**hpxb (Hemopexin), Salmo salar**

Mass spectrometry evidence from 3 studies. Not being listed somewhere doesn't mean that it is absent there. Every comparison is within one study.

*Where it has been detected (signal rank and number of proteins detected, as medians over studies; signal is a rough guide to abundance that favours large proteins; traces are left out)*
• blood serum [#22 of 440 (1 study)]
• blood plasma [#23 of 370 (1 study)]
• skin mucus [#200 of 860 (1 study)]